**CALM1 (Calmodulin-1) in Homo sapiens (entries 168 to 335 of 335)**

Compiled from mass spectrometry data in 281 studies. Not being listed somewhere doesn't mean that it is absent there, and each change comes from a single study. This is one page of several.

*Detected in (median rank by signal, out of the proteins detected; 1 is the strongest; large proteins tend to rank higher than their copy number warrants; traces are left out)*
• meningioma; #280 of 1100 (1 study)
• endothelial cells; #570 of 4300 (1 study)
• lymphoblastoid cells; #610 of 3600 (2 studies, 590 to 630)
• tubulointerstitium; #380 of 1300 (1 study)
• umbilical artery; #250 of 500 (1 study)
• articular cartilage; #290 of 630 (1 study)
• left atrial appendage; #560 of 2200 (1 study)
• SCC61 cells; #690 of 3300 (1 study)
• cervix; #260 of 460 (1 study)
• sonicate fluid; #640 of 2700 (1 study)
• HFFF-TERT fibroblasts (Homo sapiens with Human betaherpesvirus 5); #1000 of 6200 (1 study)
• vertebral bone marrow; #370 of 760 (1 study)
• retinal pigment epithelium; #1100 of 7100 (1 study)
• fibroblasts (Homo sapiens with human cytomegalovirus); #1100 of 6600 (1 study)
• oocytes; #590 of 1900 (1 study)
• aqueous humor; #390 of 780 (1 study)
• chronic lymphocytic leukemia cells; #760 of 3000 (1 study)
• BE(2)-C cells; #1000 of 5400 (2 studies, 27 to 2100)
• UM-UC-3 cells; #940 of 4100 (2 studies, 180 to 1700)
• prostate; #410 of 720 (1 study)
• meibomian gland carcinoma cells; #950 of 3800 (1 study)
• ABC-1 cells; #940 of 3300 (1 study)
• myospheres; #840 of 2500 (1 study)
• peripheral blood mononuclear cells; #1300 of 5900 (2 studies, 24 to 2600)
• prefrontal cortex; #660 of 1500 (1 study)
• podocytes; #860 of 2400 (1 study)
• HBLAK cells; #860 of 2400 (1 study)
• LN-229 cells; #940 of 2900 (1 study)
• RT-112 cells; #940 of 2600 (1 study)
• wound fluid; #530 of 750 (1 study)
• dental plaque (microbial community with Homo sapiens); #1000 of 2500 (1 study)
• SK-MEL-28 cells; #1200 of 3100 (1 study)
• cartilage chondrocytes; #1200 of 3100 (1 study)
• PC-3 and PC-3M cells; #1100 of 2600 (1 study)
• iPSC-derived cardioids; #1500 of 4600 (1 study)
• NB1 cells; #1800 of 6700 (1 study)
• skeletal muscle myotubes; #1400 of 3300 (1 study)
• naive pluripotent stem cells; #1600 of 4300 (1 study)
• bladder cancer cell lines; #1800 of 4900 (1 study)
• A549-ACE2 cells (Homo sapiens with Severe acute respiratory syndrome coronavirus 2); #2100 of 6300 (1 study)
• A549-ACE2 cells; #2200 of 6300 (1 study)
• SW1710 cells; #1500 of 2500 (1 study)
• VM-Cub-1 cells; #1500 of 2400 (1 study)
• pancreatic cancer cell lines; #1900 of 3500 (1 study)
• diffuse intrinsic pontine glioma cells; #1800 of 2600 (1 study)
• adipocytes; #2000 of 3000 (1 study)
• T cells; #2500 of 4400 (1 study)
• SCC13 cells; #2700 of 4400 (1 study)
• midbrain organoids; #3400 of 6300 (1 study)
• SCaBER cells; #3300 of 5400 (1 study)
• Ishikawa cells; #4000 of 6800 (1 study)

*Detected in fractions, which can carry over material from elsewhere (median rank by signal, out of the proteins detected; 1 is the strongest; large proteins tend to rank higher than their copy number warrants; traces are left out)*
• endometrial tumor, extracellular vesicles; #23 of 900 (1 study)
• H1299 cells, extracellular vesicles; #20 of 640 (1 study)
• dermal fibroblasts, extracellular matrix; #46 of 1400 (1 study)
• HD-MB03 cells, nucleus; #59 of 2200 (1 study)
• mesenchymal progenitors, culture medium; #18 of 190 (1 study)
• HaCaT cells, culture medium; #36 of 660 (1 study)
• MDA-MB-231 cells, extracellular vesicles; #56 of 1600 (4 studies, 8 to 110)
• appendix, lysosome-enriched fraction; #71 of 2100 (1 study)
• U937 cells, culture medium; #74 of 2100 (1 study)
• frontal cortex, sarkosyl-insoluble fraction; #45 of 720 (1 study)
• caudate nucleus, extracellular vesicles; #50 of 840 (1 study)
• HEK293 cells, soluble fraction; #120 of 4200 (1 study)
• prefrontal cortex, extracellular vesicles; #56 of 820 (1 study)
• PANC-1 cells, extracellular vesicles; #110 of 2500 (1 study)
• brain, total lysate; #74 of 1100 (1 study)
• Brodmann area 39 cortex, sarkosyl-insoluble fraction; #82 of 1200 (1 study)
• substantia nigra pars compacta, neuromelanin granules; #85 of 1200 (1 study)
• angular gyrus, sarkosyl-insoluble fraction; #170 of 4000 (1 study)
• bronchoalveolar lavage fluid, depleted of abundant proteins; #110 of 1700 (1 study)
• aortic valve, extracellular vesicles; #83 of 900 (1 study)
• hippocampus, extracellular vesicles; #85 of 870 (1 study)
• H1650 cells, culture medium; #78 of 730 (1 study)
• stomach, ultrafiltrate below 10 kDa; #130 of 1700 (1 study)
• NCI-H358 tumoroids, extracellular matrix extract; #160 of 2500 (1 study)
• lung, extracellular vesicles; #150 of 1800 (1 study)
• HUVEC, culture medium; #200 of 3100 (1 study)
• HCT116 cells, extracellular vesicles; #93 of 630 (1 study)
• HEK293 cells, nucleoplasm; #240 of 3400 (1 study)
• carotid atherosclerotic plaque, extracellular vesicles; #130 of 980 (2 studies, 95 to 160)
• nasal epithelial cells, mucus; #270 of 4000 (1 study)
• breast, extracellular matrix; #100 of 540 (1 study)
• HCT116 cells, cytoplasm; #220 of 2700 (1 study)
• Caco-2 cells, membranes; #240 of 2600 (1 study)
• dermis, salt-extractable matrix; #120 of 640 (1 study)
• neutrophils, neutrophil extracellular traps; #120 of 640 (1 study)
• leukocyte- and platelet-rich fibrin, culture medium; #140 of 900 (1 study)
• Man-13 embryonic stem cells, culture medium; #240 of 2300 (1 study)
• stomach, ultrafiltrate fraction (<10 kDa); #100 of 410 (1 study)
• adipose-derived mesenchymal stromal cells, culture medium; #150 of 880 (1 study)
• HCT116 cells, membranes; #250 of 2400 (1 study)
• bronchial epithelial cells, mucus; #330 of 4000 (1 study)
• hemodialysis filter membrane eluate, eluate; #170 of 1000 (1 study)
• skin, cellular extract; #210 of 1500 (1 study)
• T cells, extracellular vesicles; #130 of 560 (1 study)
• retinal pigment epithelium, mitochondria-enriched fraction; #380 of 4100 (1 study)
• HIPEC cells, extracellular vesicles; #280 of 2200 (1 study)
• LN-308 cells, culture medium; #200 of 1100 (1 study)
• OVCAR-8 cells, cell surface; #230 of 1300 (1 study)
• mammary epithelial cells, ribosomes; #190 of 880 (1 study)
• H1703 cells, culture medium; #220 of 1100 (1 study)
• HL-60 cells, nucleus; #240 of 1300 (1 study)
• mesenchymal stem cells, culture medium; #210 of 950 (1 study)
• H1975 cells, culture medium; #240 of 1200 (1 study)
• Jurkat cells, extracellular vesicles; #280 of 1600 (1 study)
• H522 cells, culture medium; #250 of 1300 (1 study)
• HEK293T cells, lysosomes; #370 of 2700 (1 study)
• HIPEC cells, extracellular vesicles (Homo sapiens with Human betaherpesvirus 5); #340 of 2300 (1 study)
• aortic valve, core matrisome extract; #200 of 740 (1 study)
• HEK293 cells, chromatin; #490 of 4500 (1 study)
• SW1573 cells, culture medium; #240 of 970 (1 study)
• BJ fibroblasts, protein aggregates; #320 of 1500 (1 study)
• retina, extracellular vesicles; #310 of 1300 (1 study)
• primary NK cells, extracellular vesicles; #360 of 1700 (1 study)
• angular gyrus, Sarkosyl-soluble fraction; #570 of 4000 (1 study)
• H2228 cells, culture medium; #330 of 1300 (1 study)
• HEK293T cells, microsomes; #720 of 6400 (1 study)
• NCI-H358 cells in decellularized lung scaffold, extracellular matrix extract (Homo sapiens with Rattus norvegicus); #520 of 3000 (1 study)
• breast fibroblasts, extracellular vesicles; #450 of 1900 (1 study)
• skin, amyloid fibril extract; #460 of 1900 (1 study)
• IMR-90 cells, lysosomes; #390 of 1300 (1 study)
• HBEC34-KT cells, culture medium; #870 of 5000 (1 study)
• SEM cells, cell surface; #640 of 2400 (1 study)

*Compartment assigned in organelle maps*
• plasma membrane (UniProt gives cytoplasm and cytoskeleton); MRC-5 cells
• cytosol; NCI-H1568 cells, SGBS adipocytes

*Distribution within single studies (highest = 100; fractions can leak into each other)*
• SEM cells cell surface 100, BV-173 cells cell surface 89, SUP-B15 cells cell surface 75, REH cells cell surface 68, down to EBV B lymphoblastoid cells cell surface 7
• SET-2 cells 100, KG-1a cells 72, NB4 cells 72, UT-7 cells 71, down to HL-60 cells 16
• Caco-2 cells membranes 100, PNT2 cells membranes 25, SK-BR-3 cells membranes 19
• fractions of HEK293T cells: whole 100, microsomes 89, REEP5-positive ER membrane vesicles 39
• fractions of MDA-MB-231 cells: large extracellular vesicles 100, motile vesicles 64, blebbisomes 39, small extracellular vesicles 30

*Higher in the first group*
• human A673 Ewing sarcoma cells with doxycycline-inducible EWSR1-FLI1 shRNA | doxycycline-induced EWSR1-FLI1 knockdown vs untreated | 1.5x (n=3)
• human neocortex-derived neuroepithelial stem cell cultures | 120 days of differentiation vs undifferentiated stem cells | 1.5x (n=2)
• human HAP1 cells | USP18 knockout vs wild type, both treated with IFN | 1.5x (n=3)
• CD34-positive hematopoietic stem cells from mobilized peripheral blood of healthy donors, expanded in vitro | 14 days on 2D polystyrene vs day 0 | 4.5x (n=4)
• culture medium of human kidney PDGFRβ+ mesenchymal cells | TGF-β1 (24 h) vs untreated | 1.7x (n=3)
• WHO grade I meningioma tumour tissue from patients | formalin-fixed paraffin-embedded vs fresh frozen preservation | 4x (n=8)
• human PaTu-8902 pancreatic cancer cells | 5 uM brequinar (24 h) vs DMSO | 1.4x (n=3)
• human RPE1 cells arrested in G1 with palbociclib | palbociclib 6 days vs 2 days | 1.5x (n=3)

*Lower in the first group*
• human Calu-3 lung adenocarcinoma cells | alpha variant SARS-CoV-2 (7 days) vs not infected | 1.4x (n=3)
• adipocytes differentiated in culture from stromal vascular fraction cells of human subcutaneous adipose tissue | rosiglitazone vs solvent control | 9.8x (n=7)
• cell surface of human HF-TERT fibroblasts infected with HCMV for 72 h | HCMV lacking UL148 and UL148D vs wild-type HCMV | 2.5x (n=2)
• human Huh7 hepatoma cells | MERS-CoV infection (24 h) vs mock | 1.8x (n=3)
• day-12 induced neurons derived from human H9 embryonic stem cells | FAM134A/C double knockout vs wild type | 1.5x (n=3)
• day-12 induced neurons derived from human H9 embryonic stem cells | FAM134A/B/C triple knockout vs wild type | 1.9x (n=3)
• day-12 induced neurons derived from human H9 embryonic stem cells | FAM134A/B/C and TEX264 quadruple knockout vs wild type | 1.9x (n=3)
• day-12 induced neurons derived from human H9 embryonic stem cells | FAM134A/B/C, TEX264 and CCPG1 quintuple knockout vs wild type | 1.7x (n=3)
• day-12 induced neurons derived from human H9 embryonic stem cells | ATG12 knockout vs wild type | 1.6x (n=3)
• liver tissue from patients with hepatocellular carcinoma | hepatocellular carcinoma tumor vs adjacent non-tumor tissue | 1.5x (n=124)
• membrane proteins from human lung adenocarcinoma cell lines | CL1-5 cell line vs CL1-0 cell line | 1.6x (n=3)
• human PANC-1 pancreatic cancer cells | PRLX-93936 (500 nM, 10 h) vs DMSO | 1.8x (n=3)
• human PaTu-8902 pancreatic cancer cells | 5 uM brequinar (7 days) vs DMSO | 1.7x (n=3)
• sonicate fluid from arthroplasty components removed at revision surgery from people | periprosthetic joint infection vs non-infectious arthroplasty failure | 1.9x (n=24)

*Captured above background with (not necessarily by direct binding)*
• streptavidin pull-downs from human HCT116 cells | RPN11-biotin pull-down vs untagged wild-type control, not crosslinked | 3.1x (n=2)
• streptavidin pull-downs of biotinylated proteins from human HEK293 DPP9 knockout Flp-In T-REx cells | HA-miniTurboID-DPP9 S730A pull-down vs cells without bait, both with thapsigargin | 6.8x (n=2)
• affinity purifications from human OVCAR5 cells | PPP4R3A-Venus vs Venus alone, V5 control cells, untreated | quantified only in V5 R3A (n=3)
• affinity purifications from human OVCAR5 cells | PPP4R3A-Venus vs Venus alone, V5-CT45 cells, untreated | quantified only in CT45 R3A (n=3)
• pull-downs from human primary CD4+ T cells differentiated in culture into Th17 cells | anti-phospho-STAT3 (Y705) pull-down vs IgG control pull-down, scrambled siRNA | 54x (n=4)
• streptavidin pull-downs of biotin-phenol-labeled proteins from human UW228 medulloblastoma cells expressing FRS2 fusions | FRS2-APEX2 pull-down vs FRS2-mNeonGreen no-APEX control, in serum-free medium | quantified only in APEX2 serum-free (n=3)

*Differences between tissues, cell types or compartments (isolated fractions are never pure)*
• Homo sapiens CD4+ T cells | nucleus vs cytosol, resting cells | 2.7x lower (n=3)
• Homo sapiens CD4+ T cells | membrane/organelle fraction vs cytosol, resting cells | 2.7x lower (n=3)
• laser-capture microdissected formalin-fixed lung tissue from humans | fibroblastic foci vs IPF alveoli | 1.9x higher (n=12)
• extracellular vesicles from human MDA-MB-231 breast cancer cells | MoVes vs small EVs | 2.2x higher (n=3)

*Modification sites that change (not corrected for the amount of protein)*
• S102 phosphorylation (P0DP23): human DLD-1 cells | 10% serum (10 min) vs untreated | 4.4x higher (n=4)
• S82 phosphorylation (P0DP23): human DLD-1 cells | 10% serum (10 min) vs untreated | 7.6x lower (n=4)
• Y100 phosphotyrosine (P0DP23): washed blood platelets from healthy adult volunteers | CRP-XL (10 µg/ml, 5 min) vs resting | 1.7x higher (n=5)
• Y100 phosphorylation (P62158): human H1975 lung adenocarcinoma cells | osimertinib-resistant AZR4 vs sensitive parental, both DMSO-treated | 1.7x lower (n=3)
• Y100 phosphorylation (P0DP23): human JMSU1 bladder cancer cells | erdafitinib-resistant vs parental | 5.9x higher (n=3)
• Y100 phosphorylation (P0DP23): human skin-derived mast cells cultured from skin | SCF (8 min) vs untreated | 7.2x higher (n=3)